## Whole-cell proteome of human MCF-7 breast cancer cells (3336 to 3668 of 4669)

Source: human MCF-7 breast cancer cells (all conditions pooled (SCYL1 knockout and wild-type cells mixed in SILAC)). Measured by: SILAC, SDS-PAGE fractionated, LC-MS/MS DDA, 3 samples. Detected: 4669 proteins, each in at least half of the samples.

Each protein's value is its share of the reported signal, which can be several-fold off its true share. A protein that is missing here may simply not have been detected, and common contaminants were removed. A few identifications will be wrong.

Rank,Gene name,Name,Share (ppm),Seen in
3336,APOOL,MICOS complex subunit MIC27,9.6,3/3
3337,KIF13B,Kinesin-like protein KIF13B,9.6,3/3
3338,CCDC51,Mitochondrial potassium channel,9.5,3/3
3339,CAMSAP2,Calmodulin-regulated spectrin-associated protein 2,9.5,3/3
3340,RPP38,Ribonuclease P protein subunit p38,9.5,3/3
3341,DNAJC2,DnaJ homolog subfamily C member 2,9.5,3/3
3342,OTUD7B,OTU domain-containing protein 7B,9.5,3/3
3343,CNOT11,CCR4-NOT transcription complex subunit 11,9.5,3/3
3344,PTPRJ,Receptor-type tyrosine-protein phosphatase eta,9.5,3/3
3345,ENO2,Gamma-enolase,9.5,3/3
3346,POLR1B,DNA-directed RNA polymerase I subunit RPA2,9.5,3/3
3347,COMMD4,COMM domain-containing protein 4,9.5,3/3
3348,NCAPG2,Condensin-2 complex subunit G2,9.5,3/3
3349,MAP2K4,Dual specificity mitogen-activated protein kinase kinase 4,9.4,3/3
3350,STAG2,Cohesin subunit SA-2,9.4,3/3
3351,KPNA3,Importin subunit alpha-4,9.4,3/3
3352,BLOC1S2,Biogenesis of lysosome-related organelles complex 1 subunit 2,9.4,3/3
3353,PEPD,Xaa-Pro dipeptidase,9.4,3/3
3354,GINS4,DNA replication complex GINS protein SLD5,9.4,3/3
3355,RNF181,E3 ubiquitin-protein ligase RNF181,9.4,3/3
3356,TAP1,Antigen peptide transporter 1,9.3,3/3
3357,FUNDC1,FUN14 domain-containing protein 1,9.3,3/3
3358,PDCD4,Programmed cell death protein 4,9.3,3/3
3359,PNO1,RNA-binding protein PNO1,9.3,3/3
3360,PAPSS2,Bifunctional 3'-phosphoadenosine 5'-phosphosulfate synthase 2,9.3,3/3
3361,INTS13,Integrator complex subunit 13,9.2,3/3
3362,PDCD2L,Programmed cell death protein 2-like,9.2,3/3
3363,CHD3,Chromodomain-helicase-DNA-binding protein 3,9.2,3/3
3364,IRGQ,Immunity-related GTPase family Q protein,9.2,3/3
3365,INTS10,Integrator complex subunit 10,9.2,3/3
3366,TRAPPC9,Trafficking protein particle complex subunit 9,9.2,3/3
3367,SETDB1,Histone-lysine N-methyltransferase SETDB1,9.2,3/3
3368,NUDT19,Acyl-coenzyme A diphosphatase NUDT19,9.2,2/3
3369,SMAD2/SMAD3/SMAD9,Mothers against decapentaplegic homolog 2,9.2,3/3
3370,RNF2,E3 ubiquitin-protein ligase RING2,9.2,3/3
3371,LCMT1,Leucine carboxyl methyltransferase 1,9.2,3/3
3372,USE1,Vesicle transport protein USE1,9.2,3/3
3373,SSNA1,Microtubule nucleation factor SSNA1,9.2,3/3
3374,NAF1,H/ACA ribonucleoprotein complex non-core subunit NAF1,9.1,3/3
3375,ANKRD22,Ankyrin repeat domain-containing protein 22,9.1,3/3
3376,GCC2,GRIP and coiled-coil domain-containing protein 2,9.1,3/3
3377,GINS2,DNA replication complex GINS protein PSF2,9.1,3/3
3378,BABAM2,BRISC and BRCA1-A complex member 2,9.1,3/3
3379,BSPRY,B box and SPRY domain-containing protein,9.1,3/3
3380,BCKDHA,"2-oxoisovalerate dehydrogenase subunit alpha, mitochondrial",9.1,3/3
3381,GMDS,"GDP-mannose 4,6 dehydratase",9,3/3
3382,CANT1,Soluble calcium-activated nucleotidase 1,9,3/3
3383,GINS1,DNA replication complex GINS protein PSF1,9,3/3
3384,INTS4,Integrator complex subunit 4,9,3/3
3385,MED22,Mediator of RNA polymerase II transcription subunit 22,9,3/3
3386,MTA1,Metastasis-associated protein MTA1,9,3/3
3387,PPP6R1,Serine/threonine-protein phosphatase 6 regulatory subunit 1,9,3/3
3388,POP4,Ribonuclease P protein subunit p29,9,2/3
3389,SLIT1,Slit homolog 1 protein,9,3/3
3390,F8A1,40-kDa huntingtin-associated protein,8.9,3/3
3391,RBBP9,Serine hydrolase RBBP9,8.9,3/3
3392,RCOR1,REST corepressor 1,8.9,3/3
3393,PHAX,Phosphorylated adapter RNA export protein,8.8,3/3
3394,GLUL,Glutamine synthetase,8.8,3/3
3395,EXOC6,Exocyst complex component 6,8.8,3/3
3396,SMG5,Nonsense-mediated mRNA decay factor SMG5,8.8,3/3
3397,UBQLN2,Ubiquilin-2,8.8,3/3
3398,DAGLB,Diacylglycerol lipase-beta,8.8,3/3
3399,NIPSNAP3A,Protein NipSnap homolog 3A,8.7,3/3
3400,HTATSF1,17S U2 SnRNP complex component HTATSF1,8.7,3/3
3401,GOLM1,Golgi membrane protein 1,8.7,3/3
3402,CWC15,Spliceosome-associated protein CWC15 homolog,8.7,3/3
3403,HYPK,Huntingtin-interacting protein K,8.7,3/3
3404,STK24,Serine/threonine-protein kinase 24,8.7,3/3
3405,CDC27,Cell division cycle protein 27 homolog,8.7,3/3
3406,FAM234A,Protein FAM234A,8.7,3/3
3407,H1-3/H1-4/H1-1,Histone H1.3,8.7,3/3
3408,UBXN7,UBX domain-containing protein 7,8.7,3/3
3409,IRAK1,Interleukin-1 receptor-associated kinase 1,8.7,3/3
3410,PARD3,Partitioning defective 3 homolog,8.7,3/3
3411,NOPCHAP1,NOP protein chaperone 1,8.7,3/3
3412,HLA-C,"HLA class I histocompatibility antigen, C alpha chain",8.7,3/3
3413,PIP4P1,"Type 1 phosphatidylinositol 4,5-bisphosphate 4-phosphatase",8.6,3/3
3414,CDS1,Phosphatidate cytidylyltransferase 1,8.6,3/3
3415,RECQL5,ATP-dependent DNA helicase Q5,8.6,3/3
3416,NAE1,NEDD8-activating enzyme E1 regulatory subunit,8.6,3/3
3417,AMFR,E3 ubiquitin-protein ligase AMFR,8.6,3/3
3418,UXT,Protein UXT,8.6,3/3
3419,DPP9,Dipeptidyl peptidase 9,8.6,3/3
3420,LPP,Lipoma-preferred partner,8.6,3/3
3421,RHOF,Rho-related GTP-binding protein RhoF,8.6,3/3
3422,IMP3,U3 small nucleolar ribonucleoprotein protein IMP3,8.6,3/3
3423,SUGP2,SURP and G-patch domain-containing protein 2,8.5,3/3
3424,OVCA2,Esterase OVCA2,8.5,3/3
3425,PHKA2,"Phosphorylase b kinase regulatory subunit alpha, liver isoform",8.5,3/3
3426,ATG2A,Autophagy-related protein 2 homolog A,8.5,3/3
3427,WDR82,WD repeat-containing protein 82,8.5,3/3
3428,CBS,Cystathionine beta-synthase,8.5,3/3
3429,TPRKB,EKC/KEOPS complex subunit TPRKB,8.5,3/3
3430,NIPSNAP2,Protein NipSnap homolog 2,8.5,3/3
3431,AKT1S1,Proline-rich AKT1 substrate 1,8.5,3/3
3432,MED31,Mediator of RNA polymerase II transcription subunit 31,8.5,3/3
3433,EMC8,ER membrane protein complex subunit 8,8.5,3/3
3434,ABCA3,Phospholipid-transporting ATPase ABCA3,8.5,3/3
3435,SEMA3C,Semaphorin-3C,8.5,3/3
3436,C15orf40,UPF0235 protein C15orf40,8.4,3/3
3437,PPP1R2B/PPP1R2,Protein phosphatase inhibitor 2 family member B,8.4,3/3
3438,ZC3H7B,Zinc finger CCCH domain-containing protein 7B,8.4,3/3
3439,RCN2,Reticulocalbin-2,8.4,3/3
3440,ORC3,Origin recognition complex subunit 3,8.4,3/3
3441,AURKA,Aurora kinase A,8.4,3/3
3442,PCID2,PCI domain-containing protein 2,8.4,3/3
3443,VPS33B,Vacuolar protein sorting-associated protein 33B,8.4,3/3
3444,NAAA,N-acylethanolamine-hydrolyzing acid amidase,8.4,3/3
3445,TRMT5,tRNA (guanine(37)-N(1))-methyltransferase,8.3,3/3
3446,RPS6KA3,Ribosomal protein S6 kinase alpha-3,8.3,3/3
3447,ANAPC4,Anaphase-promoting complex subunit 4,8.3,3/3
3448,METTL3,N(6)-adenosine-methyltransferase catalytic subunit METTL3,8.3,3/3
3449,LCLAT1,Lysocardiolipin acyltransferase 1,8.3,3/3
3450,CD2AP,CD2-associated protein,8.3,3/3
3451,TXNL4A,Thioredoxin-like protein 4A,8.3,3/3
3452,PEX16,Peroxisomal membrane protein PEX16,8.3,3/3
3453,MEA1,Male-enhanced antigen 1,8.2,3/3
3454,GPAA1,GPI-anchor transamidase component GPAA1,8.2,3/3
3455,CNOT3,CCR4-NOT transcription complex subunit 3,8.2,3/3
3456,RALGAPA1,Ral GTPase-activating protein subunit alpha-1,8.2,3/3
3457,TAF9B,Transcription initiation factor TFIID subunit 9B,8.2,3/3
3458,CBFB,Core-binding factor subunit beta,8.2,3/3
3459,FUCA1,Tissue alpha-L-fucosidase,8.2,3/3
3460,NECTIN2,Nectin-2,8.2,3/3
3461,FNBP4,Formin-binding protein 4,8.2,3/3
3462,QPCTL,Glutaminyl-peptide cyclotransferase-like protein,8.2,3/3
3463,UTP25,U3 small nucleolar RNA-associated protein 25 homolog,8.2,3/3
3464,ATPAF1,ATP synthase mitochondrial F1 complex assembly factor 1,8.2,3/3
3465,BCL2L1,Bcl-2-like protein 1,8.1,3/3
3466,THG1L,Probable tRNA(His) guanylyltransferase,8.1,3/3
3467,CUL5,Cullin-5,8.1,3/3
3468,QTRT1,Queuine tRNA-ribosyltransferase catalytic subunit 1,8.1,3/3
3469,PIH1D1,PIH1 domain-containing protein 1,8.1,3/3
3470,DAAM1,Disheveled-associated activator of morphogenesis 1,8.1,3/3
3471,RPRD1A,Regulation of nuclear pre-mRNA domain-containing protein 1A,8.1,3/3
3472,RTCA,RNA 3'-terminal phosphate cyclase,8.1,3/3
3473,LAS1L,Ribosomal biogenesis protein LAS1L,8.1,3/3
3474,BMS1,Ribosome biogenesis protein BMS1 homolog,8,3/3
3475,DCTN6,Dynactin subunit 6,8,3/3
3476,GRN,Progranulin,8,3/3
3477,KRR1,KRR1 small subunit processome component homolog,8,3/3
3478,RBM34,RNA-binding protein 34,8,3/3
3479,SCAMP4,Secretory carrier-associated membrane protein 4,8,3/3
3480,GAN,Gigaxonin,7.9,3/3
3481,TMX4,Thioredoxin-related transmembrane protein 4,7.9,3/3
3482,AGMAT,"Guanidino acid hydrolase, mitochondrial",7.9,3/3
3483,WAPL,Wings apart-like protein homolog,7.9,3/3
3484,ITGA3,Integrin alpha-3,7.9,3/3
3485,PI4K2A,Phosphatidylinositol 4-kinase type 2-alpha,7.9,3/3
3486,PPP1CC,Serine/threonine-protein phosphatase PP1-gamma catalytic subunit,7.9,3/3
3487,AFG2A,ATPase family gene 2 protein homolog A,7.9,3/3
3488,PSMG4,Proteasome assembly chaperone 4,7.9,3/3
3489,INTS14,Integrator complex subunit 14,7.9,3/3
3490,POGLUT3,Protein O-glucosyltransferase 3,7.9,3/3
3491,MBLAC2,Acyl-coenzyme A thioesterase MBLAC2,7.9,3/3
3492,SETD1A,Histone-lysine N-methyltransferase SETD1A,7.9,3/3
3493,BAG2,BAG family molecular chaperone regulator 2,7.8,3/3
3494,DDI2,Protein DDI1 homolog 2,7.8,3/3
3495,SAP30,Histone deacetylase complex subunit SAP30,7.8,3/3
3496,MGST3,"Glutathione S-transferase 3, mitochondrial",7.8,3/3
3497,BPNT2,"Golgi-resident adenosine 3',5'-bisphosphate 3'-phosphatase",7.8,3/3
3498,TRAPPC2B/TRAPPC2,Trafficking protein particle complex subunit 2B,7.8,3/3
3499,PIGG,"GPI ethanolamine phosphate transferase 2, catalytic subunit",7.8,3/3
3500,CYBC1,Cytochrome b-245 chaperone 1,7.8,3/3
3501,SAP130,Histone deacetylase complex subunit SAP130,7.8,3/3
3502,RNASEH2A,Ribonuclease H2 subunit A,7.7,3/3
3503,DUS2,tRNA-dihydrouridine(20) synthase [NAD(P)+]-like,7.7,3/3
3504,THOC7,THO complex subunit 7,7.7,3/3
3505,EXOSC8,Exosome complex component RRP43,7.7,3/3
3506,TSPAN13,Tetraspanin-13,7.7,3/3
3507,UBR3,E3 ubiquitin-protein ligase UBR3,7.7,3/3
3508,EPB41L5,Band 4.1-like protein 5,7.7,3/3
3509,KNOP1,Lysine-rich nucleolar protein 1,7.7,3/3
3510,TSEN2,tRNA-splicing endonuclease subunit Sen2,7.7,3/3
3511,KNSTRN,Small kinetochore-associated protein,7.7,3/3
3512,KYAT3,Kynurenine--oxoglutarate transaminase 3,7.6,3/3
3513,USP19,Ubiquitin carboxyl-terminal hydrolase 19,7.6,3/3
3514,CHMP5,Charged multivesicular body protein 5,7.6,3/3
3515,PBXIP1,Pre-B-cell leukemia transcription factor-interacting protein 1,7.6,3/3
3516,FLOT2,Flotillin-2,7.6,3/3
3517,ST7/ST7L,Suppressor of tumorigenicity 7 protein,7.6,3/3
3518,EXOSC7,Exosome complex component RRP42,7.5,3/3
3519,PALS1,Protein PALS1,7.5,3/3
3520,RBM42,RNA-binding protein 42,7.5,3/3
3521,UBA52/UBB/UBC,Ubiquitin-ribosomal protein eL40 fusion protein,7.5,3/3
3522,SVIP,Small VCP/p97-interacting protein,7.5,3/3
3523,KCMF1,E3 ubiquitin-protein ligase KCMF1,7.5,3/3
3524,NOSIP,Nitric oxide synthase-interacting protein,7.5,3/3
3525,RPIA,Ribose-5-phosphate isomerase,7.5,3/3
3526,STRBP,Spermatid perinuclear RNA-binding protein,7.5,3/3
3527,MBD3,Methyl-CpG-binding domain protein 3,7.5,3/3
3528,SLC39A14,Metal cation symporter ZIP14,7.4,3/3
3529,CHID1,Chitinase domain-containing protein 1,7.4,3/3
3530,GID8,Glucose-induced degradation protein 8 homolog,7.4,3/3
3531,TMT1B,Thiol S-methyltransferase TMT1B,7.4,3/3
3532,FTL,Ferritin light chain,7.4,3/3
3533,POTEI/POTEJ,POTE ankyrin domain family member I,7.4,3/3
3534,CNP,"2',3'-cyclic-nucleotide 3'-phosphodiesterase",7.4,3/3
3535,DENND10/DENND10P1,DENN domain-containing protein 10,7.4,3/3
3536,GIT1,ARF GTPase-activating protein GIT1,7.4,3/3
3537,C5orf22,UPF0489 protein C5orf22,7.3,3/3
3538,BCS1L,Mitochondrial chaperone BCS1,7.3,3/3
3539,ANKRD39,Ankyrin repeat domain-containing protein 39,7.3,3/3
3540,BPHL,Serine hydrolase BPHL,7.3,3/3
3541,ZNF598,E3 ubiquitin-protein ligase ZNF598,7.3,3/3
3542,TTC27,Tetratricopeptide repeat protein 27,7.3,3/3
3543,ECD,Protein ecdysoneless homolog,7.3,3/3
3544,WDR33,pre-mRNA 3' end processing protein WDR33,7.3,3/3
3545,SREK1,Splicing regulatory glutamine/lysine-rich protein 1,7.2,3/3
3546,FAHD2A/FAHD2B,"Oxaloacetate tautomerase FAHD2A, mitochondrial",7.2,3/3
3547,MGAT5,"Alpha-1,6-mannosylglycoprotein 6-beta-N-acetylglucosaminyltransferase A",7.2,3/3
3548,MAZ,Myc-associated zinc finger protein,7.2,3/3
3549,PSMB9,Proteasome subunit beta type-9,7.2,3/3
3550,LPIN3,Phosphatidate phosphatase LPIN3,7.2,3/3
3551,RTL8B,Retrotransposon Gag-like protein 8B,7.2,3/3
3552,ZCCHC8,Zinc finger CCHC domain-containing protein 8,7.2,3/3
3553,PDZD11,PDZ domain-containing protein 11,7.1,2/3
3554,MIOS,GATOR2 complex protein MIOS,7.1,3/3
3555,STK39,STE20/SPS1-related proline-alanine-rich protein kinase,7.1,3/3
3556,CTDP1,RNA polymerase II subunit A C-terminal domain phosphatase,7.1,3/3
3557,SPC25,Kinetochore protein Spc25,7.1,3/3
3558,AFDN,Afadin,7.1,3/3
3559,ARSD,Arylsulfatase D,7.1,3/3
3560,GCLC,Glutamate--cysteine ligase catalytic subunit,7.1,3/3
3561,TTC17,Tetratricopeptide repeat protein 17,7,3/3
3562,HECTD4,Probable E3 ubiquitin-protein ligase HECTD4,7,3/3
3563,TXNL4B,Thioredoxin-like protein 4B,7,3/3
3564,THOC3,THO complex subunit 3,7,3/3
3565,DFFA,DNA fragmentation factor subunit alpha,7,3/3
3566,HS2ST1,Heparan sulfate 2-O-sulfotransferase 1,7,3/3
3567,MTERF3,"Transcription termination factor 3, mitochondrial",7,3/3
3568,MTCL2,Microtubule cross-linking factor 2,7,3/3
3569,OGFOD1,Prolyl 3-hydroxylase OGFOD1,6.9,3/3
3570,MEAK7,MTOR-associated protein MEAK7,6.9,3/3
3571,TIMM10B,Mitochondrial import inner membrane translocase subunit Tim10 B,6.9,3/3
3572,TP53RK,EKC/KEOPS complex subunit TP53RK,6.9,3/3
3573,QKI,KH domain-containing RNA-binding protein QKI,6.9,3/3
3574,LIMS1/LIMS3/LIMS2,LIM and senescent cell antigen-like-containing domain protein 1,6.9,3/3
3575,QTRT2,Queuine tRNA-ribosyltransferase accessory subunit 2,6.9,2/3
3576,GHDC,GH3 domain-containing protein,6.9,3/3
3577,UROD,Uroporphyrinogen decarboxylase,6.9,3/3
3578,ACKR3,Atypical chemokine receptor 3,6.9,3/3
3579,CNOT6/CNOT6L,CCR4-NOT transcription complex subunit 6,6.9,3/3
3580,PPDPF,Pancreatic progenitor cell differentiation and proliferation factor,6.9,3/3
3581,KMT2D,Histone-lysine N-methyltransferase 2D,6.9,3/3
3582,SLC25A17,Peroxisomal membrane protein PMP34,6.9,3/3
3583,FAM210B,"Protein FAM210B, mitochondrial",6.9,3/3
3584,HDHD2,Haloacid dehalogenase-like hydrolase domain-containing protein 2,6.8,3/3
3585,VRK2,Serine/threonine-protein kinase VRK2,6.8,3/3
3586,GNL3L,Guanine nucleotide-binding protein-like 3-like protein,6.8,3/3
3587,PET117,"Protein PET117 homolog, mitochondrial",6.8,3/3
3588,SNAP23,Synaptosomal-associated protein 23,6.8,3/3
3589,RHOD,Rho-related GTP-binding protein RhoD,6.8,3/3
3590,BASP1,Brain acid soluble protein 1,6.8,3/3
3591,POLR1G,DNA-directed RNA polymerase I subunit RPA34,6.8,3/3
3592,ELF1,ETS-related transcription factor Elf-1,6.8,3/3
3593,MORF4L1,Mortality factor 4-like protein 1,6.8,3/3
3594,SMG9,Nonsense-mediated mRNA decay factor SMG9,6.7,3/3
3595,DCAF5,DDB1- and CUL4-associated factor 5,6.7,3/3
3596,PAAF1,Proteasomal ATPase-associated factor 1,6.7,3/3
3597,LNPK,Endoplasmic reticulum junction formation protein lunapark,6.7,3/3
3598,PRPS1,Ribose-phosphate pyrophosphokinase 1,6.7,3/3
3599,ARFRP1,ADP-ribosylation factor-related protein 1,6.7,3/3
3600,TLN2,Talin-2,6.7,3/3
3601,WDR3,WD repeat-containing protein 3,6.7,3/3
3602,HOOK1,Protein Hook homolog 1,6.7,3/3
3603,DHX32,Putative pre-mRNA-splicing factor ATP-dependent RNA helicase DHX32,6.7,3/3
3604,FYCO1,FYVE and coiled-coil domain-containing protein 1,6.7,3/3
3605,ERLIN1,Erlin-1,6.6,3/3
3606,PWP1,Periodic tryptophan protein 1 homolog,6.6,3/3
3607,GAR1,H/ACA ribonucleoprotein complex subunit 1,6.6,3/3
3608,SNX4,Sorting nexin-4,6.6,3/3
3609,PDXP,Chronophin,6.6,3/3
3610,TMEM177,Transmembrane protein 177,6.6,3/3
3611,MMTAG2,Multiple myeloma tumor-associated protein 2,6.6,3/3
3612,DCUN1D5/DCUN1D4,DCN1-like protein 5,6.6,3/3
3613,SBF1,Myotubularin-related protein 5,6.6,3/3
3614,CHCHD4,Mitochondrial intermembrane space import and assembly protein 40,6.6,3/3
3615,LGALSL,Galectin-related protein,6.6,3/3
3616,GEMIN7,Gem-associated protein 7,6.6,3/3
3617,GOLGA7,Golgin subfamily A member 7,6.6,3/3
3618,MTFP1,Mitochondrial fission process protein 1,6.5,3/3
3619,ESPL1,Separin,6.5,3/3
3620,MAP7D1,MAP7 domain-containing protein 1,6.5,3/3
3621,DPYSL5,Dihydropyrimidinase-related protein 5,6.5,3/3
3622,SRPK2,SRSF protein kinase 2,6.5,3/3
3623,CCS,Copper chaperone for superoxide dismutase,6.5,2/3
3624,WASH3P/WASH2P/WASH6P/…,Putative WAS protein family homolog 3,6.5,3/3
3625,LCP1,Plastin-2,6.5,3/3
3626,TARBP1,tRNA (guanosine(18)-2'-O)-methyltransferase TARBP1,6.5,3/3
3627,GPT2,Alanine aminotransferase 2,6.5,3/3
3628,CCZ1/CCZ1B,Vacuolar fusion protein CCZ1 homolog,6.5,3/3
3629,DDB2,DNA damage-binding protein 2,6.5,3/3
3630,KCTD5,BTB/POZ domain-containing protein KCTD5,6.5,3/3
3631,SULF2,Extracellular sulfatase Sulf-2,6.5,3/3
3632,MTG1,Mitochondrial ribosome-associated GTPase 1,6.5,3/3
3633,DEGS1,Sphingolipid delta(4)-desaturase DES1,6.4,3/3
3634,RRAS,Ras-related protein R-Ras,6.4,3/3
3635,ATP2C1,Calcium-transporting ATPase type 2C member 1,6.4,3/3
3636,PRIM2,DNA primase large subunit,6.4,3/3
3637,NOMO1,BOS complex subunit NOMO1,6.4,3/3
3638,BLMH,Bleomycin hydrolase,6.4,3/3
3639,LSM12,Protein LSM12,6.4,3/3
3640,CDC123,Translation initiation factor eIF2 assembly protein,6.4,3/3
3641,DDA1,DET1- and DDB1-associated protein 1,6.4,3/3
3642,MOCS3,Adenylyltransferase and sulfurtransferase MOCS3,6.4,3/3
3643,YTHDC2,3'-5' RNA helicase YTHDC2,6.3,3/3
3644,TRAFD1,TRAF-type zinc finger domain-containing protein 1,6.3,3/3
3645,SHC1,SHC-transforming protein 1,6.3,3/3
3646,PPM1H,Protein phosphatase 1H,6.3,3/3
3647,PTGR3,Prostaglandin reductase 3,6.3,3/3
3648,SLC25A19,Mitochondrial thiamine pyrophosphate carrier,6.3,3/3
3649,TTI1,TELO2-interacting protein 1 homolog,6.3,3/3
3650,SPAG5,Sperm-associated antigen 5,6.3,3/3
3651,ZFYVE16,Zinc finger FYVE domain-containing protein 16,6.2,3/3
3652,C11orf68,UPF0696 protein C11orf68,6.2,3/3
3653,SCYL3,Protein-associating with the carboxyl-terminal domain of ezrin,6.2,3/3
3654,GFM2,"Ribosome-releasing factor 2, mitochondrial",6.2,3/3
3655,UBE2J1,Ubiquitin-conjugating enzyme E2 J1,6.2,3/3
3656,XXYLT1,Xyloside xylosyltransferase 1,6.2,3/3
3657,TSEN54,tRNA-splicing endonuclease subunit Sen54,6.2,3/3
3658,FAM98A,Protein FAM98A,6.2,3/3
3659,NF1,Neurofibromin,6.2,3/3
3660,MLLT1,Protein ENL,6.2,3/3
3661,RICTOR,Rapamycin-insensitive companion of mTOR,6.2,3/3
3662,ZEB1,Zinc finger E-box-binding homeobox 1,6.2,2/3
3663,RTF1,RNA polymerase-associated protein RTF1 homolog,6.2,3/3
3664,PDCL,Phosducin-like protein,6.1,3/3
3665,COQ6,"Ubiquinone biosynthesis monooxygenase COQ6, mitochondrial",6.1,3/3
3666,WASF2/WASF3,Actin-binding protein WASF2,6.1,3/3
3667,SNX24,Sorting nexin-24,6.1,3/3
3668,QRICH1,Transcriptional regulator QRICH1,6.1,3/3